Proteins in prefrontal cortex grey matter of men under 60 without neurological disease [1-257 of 1289]

Post-mortem prefrontal cortex (Brodmann area 9) grey matter came from men aged roughly 36 to 60 who had no neurological disease. Trypsin was applied to a small area of frozen tissue sections, and the released peptides were measured by label-free mass spectrometry. This group served as the younger reference in a study of brain aging and Parkinson's disease.

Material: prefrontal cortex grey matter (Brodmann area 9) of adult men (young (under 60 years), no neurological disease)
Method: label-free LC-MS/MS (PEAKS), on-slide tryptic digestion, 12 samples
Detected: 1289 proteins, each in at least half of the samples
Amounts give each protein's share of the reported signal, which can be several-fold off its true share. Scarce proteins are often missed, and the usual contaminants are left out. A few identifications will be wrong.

rank	gene	share (ppm)	found_in
1	MBP	34000	12/12
2	CNP	32000	12/12
3	GAPDH	31000	12/12
4	SPTAN1	29000	12/12
5	DPYSL2	27000	12/12
6	GFAP	19000	12/12
7	HBB	18000	12/12
8	SLC25A11	17000	12/12
9	PLP1	17000	12/12
10	SPTBN1	16000	12/12
11	ALDOA	16000	12/12
12	CKB	16000	12/12
13	ATP5F1A	16000	12/12
14	STXBP1	14000	12/12
15	CLTC	13000	12/12
16	HBA1	13000	12/12
17	NEFL	12000	12/12
18	NEFM	11000	12/12
19	PKM	11000	12/12
20	ATP5F1B	11000	12/12
21	SYN1	10000	12/12
22	GNAO1	10000	12/12
23	LDHB	9000	12/12
24	ATP1A3	8700	12/12
25	ACO2	8500	12/12
26	ATP1B1	8300	12/12
27	INA	7900	12/12
28	NSF	7600	12/12
29	ALDOC	7200	12/12
30	ATP1A1	7200	12/12
31	HK1	6800	12/12
32	UCHL1	6800	12/12
33	MDH1	6700	12/12
34	HSPA8	6400	12/12
35	YWHAE	6300	12/12
36	YWHAZ	6000	12/12
37	ENO1	5700	12/12
38	STX1B	5400	12/12
39	ENO2	5400	12/12
40	GOT1	5200	12/12
41	MAP1B	5200	12/12
42	CAMK2A	5100	12/12
43	TUBA4A	5000	12/12
44	GOT2	5000	12/12
45	DYNC1H1	4900	12/12
46	ATP6V1A	4900	12/12
47	TUBB	4800	12/12
48	HSPD1	4700	12/12
49	MAP2	4600	12/12
50	TUBB2A	4400	12/12
51	MDH2	4200	12/12
52	NCAM1	4200	12/12
53	CNTN1	4100	12/12
54	GPI	4100	12/12
55	DNM1	3900	12/12
56	TUBB4A	3800	12/12
57	ATP1A2	3700	12/12
58	GPM6A	3700	12/12
59	VDAC2	3700	12/12
60	HSP90AA1	3500	12/12
61	VDAC1	3400	12/12
62	FTH1	3300	12/12
63	ANXA6	3300	12/12
64	GDI1	3200	12/12
65	YWHAG	3200	12/12
66	TUBB3	3000	12/12
67	PRDX2	2900	12/12
68	PGK1	2900	12/12
69	LDHA	2900	12/12
70	TNR	2800	12/12
71	HADHB	2800	12/12
72	THY1	2800	12/12
73	UBA1	2800	12/12
74	H4C1	2700	12/12
75	PEBP1	2700	12/12
76	SEPTIN7	2700	12/12
77	SYN2	2700	12/12
78	EPB41L3	2700	12/12
79	CRYAB	2600	12/12
80	MAP1A	2500	12/12
81	PACSIN1	2500	12/12
82	STX1A	2500	12/12
83	TPPP	2500	12/12
84	PRDX6	2400	12/12
85	IDH2	2400	12/12
86	CS	2400	12/12
87	YWHAB	2400	12/12
88	GAP43	2400	12/12
89	ANK2	2400	12/12
90	ATP6V1B2	2400	12/12
91	ACTBL2	2300	12/12
92	CFL1	2300	12/12
93	TUBB8	2300	12/12
94	SLC1A2	2300	12/12
95	PRDX1	2200	12/12
96	CRMP1	2200	12/12
97	NFASC	2200	12/12
98	PLEC	2200	12/12
99	SLC25A3	2100	12/12
100	TPI1	2000	12/12
101	IGSF8	2000	12/12
102	SYT1	2000	12/12
103	ATP6V0A1	2000	12/12
104	CKMT1A	2000	12/12
105	CNDP2	1900	12/12
106	PARK7	1900	12/12
107	MT-CO2	1800	12/12
108	FSCN1	1800	12/12
109	AP2B1	1700	12/12
110	UQCRC2	1700	12/12
111	HSPA12A	1700	12/12
112	TUBB4B	1600	12/12
113	UQCRC1	1600	12/12
114	HSPA9	1600	12/12
115	ATP5PO	1600	12/12
116	QDPR	1600	12/12
117	GLUL	1600	12/12
118	TKT	1600	12/12
119	SNAP25	1500	12/12
120	PPP1R7	1500	12/12
121	PRDX5	1500	12/12
122	AP2M1	1500	12/12
123	NNT	1500	12/12
124	ADD1	1400	12/12
125	SLC25A4	1400	12/12
126	RTN4	1400	12/12
127	ALDH2	1400	12/12
128	YWHAH	1400	12/12
129	CD47	1400	12/12
130	DDAH1	1400	12/12
131	MAPT	1400	12/12
132	AP2A1	1400	12/12
133	PFKP	1400	12/12
134	COX4I1	1300	12/12
135	NDUFS1	1300	12/12
136	AMPH	1300	12/12
137	ATP5F1C	1300	12/12
138	ATP5PD	1300	12/12
139	SYP	1300	12/12
140	GLS	1300	12/12
141	ALDH6A1	1300	12/12
142	ATP6V0D1	1200	12/12
143	VSNL1	1200	12/12
144	CA2	1200	12/12
145	PPP3CA	1200	12/12
146	PRDX3	1200	12/12
147	PGAM1	1200	12/12
148	CRYM	1200	12/12
149	VDAC3	1200	12/12
150	SIRT2	1200	12/12
151	PHB1	1100	12/12
152	GSN	1100	12/12
153	PFKM	1100	12/12
154	TUFM	1100	12/12
155	SNCB	1100	12/12
156	SLC25A12	1100	12/12
157	ATP5PB	1100	12/12
158	NEFH	1100	12/12
159	CEND1	1100	12/12
160	NDRG2	1100	12/12
161	NAPB	1100	12/12
162	RPL9	1100	12/12
163	SEPTIN11	1100	12/12
164	DNM1L	1100	12/12
165	CTSD	1000	12/12
166	SNAP91	1000	12/12
167	IMMT	1000	12/12
168	HSP90AB1	1000	12/12
169	HSPA1A	1000	12/12
170	ATP2B2	1000	12/12
171	CANX	1000	12/12
172	CYC1	1000	12/12
173	SLC1A3	1000	12/12
174	GLUD1	990	12/12
175	GSTP1	990	12/12
176	SH3GL2	990	12/12
177	EPB41L1	990	12/12
178	SNCA	990	12/12
179	SOD2	980	12/12
180	PHB2	960	12/12
181	HSPE1	960	12/12
182	IDH3A	960	12/12
183	PYGB	960	12/12
184	COX5A	940	12/12
185	DLD	930	12/12
186	SEPTIN5	910	12/12
187	MOG	910	12/12
188	HNRNPA2B1	900	12/12
189	NPTN	900	12/12
190	YWHAQ	890	12/12
191	SEPTIN3	890	12/12
192	PDHB	870	12/12
193	NDUFA4	870	12/12
194	MAPRE3	870	12/12
195	NRCAM	870	12/12
196	OXCT1	870	12/12
197	DPYSL5	850	12/12
198	PPP2R1A	850	12/12
199	RTN3	850	12/12
200	RTN1	850	12/12
201	PDHA1	840	12/12
202	SYNJ1	840	12/12
203	TAGLN3	830	12/12
204	DLAT	830	12/12
205	PRRT2	830	12/12
206	ABAT	830	12/12
207	MAG	830	12/12
208	VCAN	820	12/12
209	CAND1	810	12/12
210	SV2A	810	12/12
211	MYO5A	810	12/12
212	NCDN	810	12/12
213	FTL	810	12/12
214	GDA	790	12/12
215	VCP	790	12/12
216	CALM1	770	12/12
217	SCRN1	760	12/12
218	MARCKS	760	12/12
219	PDIA3	760	12/12
220	ECHS1	750	12/12
221	MAP1LC3A	750	12/12
222	OPA1	750	12/12
223	COX5B	740	12/12
224	PFN1	730	12/12
225	PPIA	730	12/12
226	BIN1	720	12/12
227	NDUFA9	710	12/12
228	ACAT1	710	12/12
229	SFXN1	710	12/12
230	CBR1	710	12/12
231	RAB7A	710	12/12
232	VIM	700	12/12
233	NPEPPS	690	12/12
234	NDUFV1	690	12/12
235	CADM2	690	12/12
236	CD9	680	12/12
237	ATP6V1H	670	12/12
238	OXR1	670	12/12
239	ATP5F1D	660	12/12
240	COX6C	660	12/12
241	PFN2	660	12/12
242	CNTNAP1	650	12/12
243	DLG4	650	12/12
244	GNB1	640	11/12
245	PCMT1	640	12/12
246	CADM3	640	12/12
247	HSPH1	640	12/12
248	ALDH5A1	640	12/12
249	SEPTIN8	630	12/12
250	L1CAM	630	12/12
251	ATP6V1E1	620	12/12
252	DLST	620	12/12
253	ATP5MG	620	12/12
254	ATP2B1	610	12/12
255	FH	610	12/12
256	NDUFS2	610	12/12
257	MAPK1	610	12/12

The myelin proteins MBP, CNP and PLP1 rank among the most abundant, showing that myelinated fibres running through the cortex contribute even to a grey matter sample. Neuronal proteins such as neurofilaments, synapsin-1 and gamma-enolase (ENO2) appear beside the astrocyte protein GFAP. Hemoglobin reflects blood retained in post-mortem brain.